Title: Glucosamine

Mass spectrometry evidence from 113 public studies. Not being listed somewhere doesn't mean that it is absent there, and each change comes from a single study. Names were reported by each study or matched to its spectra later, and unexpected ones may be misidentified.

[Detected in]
liver (Mus musculus) | 11 studies
blood plasma (Homo sapiens) | 8 studies
blood serum (Mus musculus) | 7 studies
urine (Homo sapiens) | 6 studies
feces (Homo sapiens) | 4 studies
feces (Mus musculus) | 4 studies
cecal contents (Mus musculus) | 4 studies
liver (Homo sapiens) | 3 studies
blood serum (Homo sapiens) | 3 studies
blood plasma (Mus musculus) | 3 studies
blood (Homo sapiens) | 2 studies
peritoneal macrophages (Mus musculus) | 2 studies
kidney (Mus musculus) | 2 studies
hippocampus (Mus musculus) | 2 studies
cortex (Mus musculus) | 2 studies
small intestine (Mus musculus) | 2 studies
cultured cells (Saccharomyces cerevisiae) | 2 studies
skeletal muscle (Bos taurus) | 1 study
L1 larva (Caenorhabditis elegans) | 1 study
cultured cells (Candida albicans) | 1 study
feces (Canis lupus familiaris) | 1 study
mother bulb (Corydalis yanhusuo) | 1 study
son bulb (Corydalis yanhusuo) | 1 study
fruit (Eriobotrya japonica) | 1 study
latex (Hevea brasiliensis) | 1 study
glioblastoma stem cells (Homo sapiens) | 1 study
keratinocytes (Homo sapiens) | 1 study
BeWo cells (Homo sapiens) | 1 study
pluripotent stem cells (Homo sapiens) | 1 study
induced neurons (Homo sapiens) | 1 study
prostate (Homo sapiens) | 1 study
cord blood plasma (Homo sapiens) | 1 study
xenograft tumor (Homo sapiens with Mus musculus) | 1 study
CD8 CAR-T cells (Homo sapiens) | 1 study
primary tumor (Homo sapiens) | 1 study
metastatic tumor (Homo sapiens) | 1 study
U2OS cells (Homo sapiens) | 1 study
T cells (Homo sapiens) | 1 study
MIA PaCa-2 cells (Homo sapiens) | 1 study
HEK293T cells (Homo sapiens) | 1 study
IMR-90 cells (Homo sapiens) | 1 study
A-498 cells (Homo sapiens) | 1 study
UMRC-2 cells (Homo sapiens) | 1 study
UMRC-6 cells (Homo sapiens) | 1 study
lymphoblastoid cell lines (Homo sapiens) | 1 study
neural progenitor cells (Homo sapiens) | 1 study
iPSC-derived neural progenitor cells (Homo sapiens) | 1 study
iPSC-derived forebrain neurons (Homo sapiens) | 1 study
blood plasma (Macaca mulatta) | 1 study
gut (Mus musculus) | 1 study
feces (Mus musculus with Bacteroides acidifaciens) | 1 study
feces (Mus musculus with Clostridia) | 1 study
feces (Mus musculus with Escherichia coli) | 1 study
skeletal muscle (Mus musculus) | 1 study
soft tissue sarcoma (Mus musculus) | 1 study
cecal contents (Mus musculus with Anaerostipes sp.) | 1 study
cecal contents (Mus musculus with Citrobacter portucalensis) | 1 study
cecal contents (Mus musculus with Clostridium sporogenes) | 1 study
feces (Mus musculus with Clostridium sporogenes) | 1 study
feces (Mus musculus with Anaerostipes sp.) | 1 study
feces (Mus musculus with Citrobacter portucalensis) | 1 study
heart ventricle (Mus musculus) | 1 study
brown adipose tissue (Mus musculus) | 1 study
peritoneal macrophages (Mus musculus with Homo sapiens) | 1 study
red blood cells (Mus musculus) | 1 study
4T1 cells (Mus musculus) | 1 study
heart (Mus musculus) | 1 study
hematopoietic stem and progenitor cells (Mus musculus) | 1 study
tumor-infiltrating neutrophils (Mus musculus) | 1 study
cecum (Mus musculus) | 1 study
cecum (Mus musculus with microbial community) | 1 study
cerebrospinal fluid (Mus musculus) | 1 study
lung (Mus musculus) | 1 study
hypothalamus neurons (Mus musculus) | 1 study
bone marrow-derived macrophages (Mus musculus) | 1 study
urine (Mus musculus) | 1 study
cecal contents (Mus musculus with Eggerthella lenta) | 1 study
large intestine contents (Mus musculus) | 1 study
large intestine contents (Mus musculus with Eggerthella lenta) | 1 study
small intestine contents (Mus musculus) | 1 study
small intestine contents (Mus musculus with Eggerthella lenta) | 1 study
dorsal vagal complex (Mus musculus) | 1 study
gastrocnemius muscle (Mus musculus) | 1 study
extensor digitorum longus muscle (Mus musculus) | 1 study
soleus muscle (Mus musculus) | 1 study
skeletal muscle (Oryctolagus cuniculus) | 1 study
fruit (Phoenix dactylifera) | 1 study
cultured cells (Plasmodium falciparum) | 1 study
cultured cells (Porphyromonas gingivalis) | 1 study
liver (Rattus norvegicus) | 1 study
amniotic fluid (Rattus norvegicus) | 1 study
lung (Rattus norvegicus) | 1 study
cerebral cortex (Rattus norvegicus) | 1 study
cultured cells (Salmonella enterica) | 1 study
cultured cells (Staphylococcus aureus) | 1 study
leaf (Zea mays) | 1 study
leaf (Zea mays with Cochliobolus heterostrophus) | 1 study
small intestine contents (microbial community with Mus musculus) | 1 study
cecal contents (microbial community with Mus musculus) | 1 study
feces (microbial community with Mus musculus) | 1 study
lake water (microbial community) | 1 study

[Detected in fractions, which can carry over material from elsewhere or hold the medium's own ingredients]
cardiac fibroblasts, culture medium (Homo sapiens) | 1 study
induced neural stem cells, culture medium (Homo sapiens) | 1 study
lymphoblastoid cell lines, culture medium (Homo sapiens) | 1 study
neural progenitor cells, culture medium (Homo sapiens) | 1 study
culture medium (Mus musculus) | 1 study
reactor water, culture medium (microbial community) | 1 study

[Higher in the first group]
human A549 lung adenocarcinoma cells; amlodipine vs DMSO vehicle: 4.8-fold (n=12)
serum of 14-week-old male mice; sulfur amino acid restricted diet vs control diet, in wild type mice: 2.6-fold (n=6)
serum of adult male CD2F1 mice bearing C26 colon carcinoma tumors; ad libitum vs isocaloric feeding, both non-cachectic C26: 2-fold (n=10)
cecum content of 12-week-old mice; simplified microbiota colonization vs germ-free: 1.5-fold (n=8)
cecal contents of specific-pathogen-free female BALB/c mice; fiber-rich diet vs fiber-free diet: 11-fold (n=4)
cecal contents of germ-free BALB/c mice; fiber-rich vs fiber-free diet, both germ-free: 2.7-fold (n=4)
cells of Staphylococcus aureus hVISA strain MM66; VISA mutant 3 vs parent strain MM66: 2.1-fold (n=3)
human HCT-116 colorectal cancer cells; paclitaxel (24 h) vs untreated: 3.7-fold (n=4)
kidney cortex of male Sprague Dawley rats; severe hyperglycemia (streptozotocin diabetes, standard insulin) vs non-diabetic control: 3.8-fold (n=12)
kidney cortex of male Sprague Dawley rats; moderate hyperglycemia (streptozotocin diabetes, intensive insulin) vs non-diabetic control: 2.1-fold (n=12)
L1 larvae of Caenorhabditis elegans; starvation (4 h) vs feeding (4 h), both empty vector RNAi: 3-fold (n=3)
leaves of 14-day-old maize plants; Cochliobolus heterostrophus inoculation vs mock, both at 28°C: 2.4-fold (n=6)
leaves of 14-day-old maize plants; Cochliobolus heterostrophus inoculation vs mock, both after heat stress and return to 28°C: 2.9-fold (n=4)
liver of adult male and female C57BL/6J mice; high-fat diet vs normal chow diet: 2.1-fold (n=39)
small intestine of adult mice; cysteine-rich diet vs purified control diet: 5.3-fold (n=7)

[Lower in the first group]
serum of adult male mice; 24 h fasted vs fed, both saline-treated: 2.1-fold (n=4)
cecal contents of adult male Swiss Webster mice; five-member bacterial community vs germ-free: 8.1-fold (n=9)
cecal contents of adult male Swiss Webster mice; six-member bacterial community vs germ-free: 11-fold (n=9)
cecal contents of adult male Swiss Webster mice; conventional microbiota vs germ-free: 8.2-fold (n=3)
cecal contents of adult male Swiss Webster mice; Bacteroides thetaiotaomicron mono-colonization vs germ-free: 10-fold (n=4); this study has 3 more such comparisons
cecal contents of BALB/c mice colonized with a 14-member synthetic human gut microbiota vs cecal contents of germ-free BALB/c mice; 14SM colonization vs germ-free, both on fiber-free diet: 2.8-fold (n=4)
cecal contents of BALB/c mice colonized with a 14-member synthetic human gut microbiota vs cecal contents of germ-free BALB/c mice; 14SM colonization vs germ-free, both on fiber-rich diet: 3.8-fold (n=4)
feces of germ-free C57BL/6 mice; Bacteroides acidifaciens colonization vs germ-free: 7.7-fold (n=4)
feces of germ-free C57BL/6 mice; Clostridia consortium colonization vs germ-free: 3.8-fold (n=4)
feces of germ-free C57BL/6 mice; Escherichia coli colonization vs germ-free: 6.7-fold (n=3)
feces of adult male Swiss Webster mice; six-member bacterial community vs germ-free: 11-fold (n=3)
feces of adult male Swiss Webster mice; conventional microbiota vs germ-free: 4-fold (n=3)
feces of adult male Swiss Webster mice; Bacteroides thetaiotaomicron mono-colonization vs germ-free: 9.8-fold (n=4)
feces of adult male Swiss Webster mice; Clostridium sporogenes mono-colonization vs germ-free: 3.6-fold (n=4); this study has 2 more such comparisons
feces of adult male C57BL/6 mice; Altered Schaedler flora colonization vs germ-free: 13-fold (n=6)
feces of adult male C57BL/6 mice; specific pathogen free microbiota vs germ-free: 12-fold (n=6)
iPSC-derived forebrain excitatory neurons differentiated in culture for 4 weeks; Fragile X syndrome vs CRISPR-corrected isogenic control: 1.8-fold (n=5)
kidney cortex of male Sprague Dawley rats; moderate hyperglycemia (intensive insulin) vs severe hyperglycemia (standard insulin) in streptozotocin diabetes: 1.6-fold (n=12)
liver of adult mice; iron dextran infusion vs saline infusion, without irradiation: 1.9-fold (n=4)
liver of adult male C57BL/6J mice; CSF1-Fc vs saline, both fed: 2.4-fold (n=4)
liver of adult male C57BL/6J mice; 24 h fasted vs fed, both saline-treated: 2.7-fold (n=4)
liver of adult male and female C57BL/6J mice; high-fat diet with 1.5% BHA vs high-fat diet alone: 2.2-fold (n=14)
liver of aged mice vs liver of aged C57BL/6 mice; beta-thalassemia model vs wild type: 2.9-fold (n=9)
human MiaPaCa-2 pancreatic cancer cells; adaptation to 25 uM cystine for 4 weeks vs control: 1.7-fold (n=3)
mother bulbs of field-grown Corydalis yanhusuo; maturity period vs expansion period: 1.5-fold (n=3)
urine of adult male Swiss Webster mice; conventional microbiota vs germ-free: 1.5-fold (n=3)
urine of patients with lung cancer; last week before death vs more than 12 weeks before death: 1.8-fold (n=26)